Title: Intracellular metabolite changes in human BT-474 breast cancer cells after 5 µM Fasnall

Human BT-474 breast cancer cells were given 5 µM Fasnall or vehicle for 24 h before methanol extraction and targeted LC-MS of polar metabolites. Fasnall is marketed as a FASN inhibitor, but the study identifies it as a Complex I inhibitor. Blocking Complex I prevents NADH reoxidation by the respiratory chain and slows the TCA cycle.

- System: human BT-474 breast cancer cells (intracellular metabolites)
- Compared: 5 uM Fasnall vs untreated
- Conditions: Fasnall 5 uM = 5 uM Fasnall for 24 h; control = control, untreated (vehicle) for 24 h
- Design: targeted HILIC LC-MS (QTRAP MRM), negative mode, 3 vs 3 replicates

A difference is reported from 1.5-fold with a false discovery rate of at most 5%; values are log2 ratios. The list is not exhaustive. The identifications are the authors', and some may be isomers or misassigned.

Of 82 compounds compared, 15 were higher and 21 lower in “Fasnall 5 uM” than in “control”.

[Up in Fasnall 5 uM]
Glycerol 3-phosphate: +4.5, 3/3 agree; Lactic acid: +4.3, 3/3 agree; Cystine: +2.9, 3/3 agree; FAICAR: +2.7, 3/3 agree; Glucose 6-phosphate: +2.5, 3/3 agree; Beta-Alanine: +1.8, 3/3 agree; Pyruvic acid: +1.7, 3/3 agree; Arginine: +1.4, 3/3 agree; Phenylalanine: +1.3, 3/3 agree; Xanthine: +1.3, 3/3 agree; NADH: +1.2, 3/3 agree; Citrulline: +0.9, 3/3 agree; Alanine: +0.8, 3/3 agree; UDP-N-acetylglucosamine: +0.8, 3/3 agree; Butyric acid: +0.7, 3/3 agree.

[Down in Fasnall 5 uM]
Succinic acid: -3.3, 3/3 agree; Succinic acid or Methylmalonic acid: -3.3, 3/3 agree; cis-Aconitic acid: -3.0, 3/3 agree; O-Phosphoserine: -2.7, 3/3 agree; UDP-glucose: -2.5, 3/3 agree; Oxaloacetic acid: -2.2, 3/3 agree; Phosphocreatine: -2.1, 3/3 agree; Citric acid or Isocitric acid: -1.9, 3/3 agree; UTP: -1.8, 3/3 agree; Isocitric acid: -1.6, 3/3 agree; Citric acid: -1.5, 3/3 agree; UDP: -1.4, 3/3 agree; Orotic acid: -1.3, 3/3 agree; Aspartic acid: -1.2, 3/3 agree; 2-Oxoglutaric acid: -1.2, 3/3 agree; Propionyl-CoA: -1.0, 3/3 agree; Malic acid: -1.0, 3/3 agree; Fumaric acid: -0.9, 3/3 agree; Xanthosine: -0.8, 3/3 agree.
NADP+: -0.7, 3/3 agree; Taurine: -0.7, 3/3 agree.

Succinate, cis-aconitate, citrate, oxaloacetate, malate and fumarate all fall, while NADH, lactic acid and glycerol 3-phosphate rise, as expected when Complex I is blocked. Aspartic acid also drops, which is typical of impaired respiration. Succinic and methylmalonic acid share a mass transition.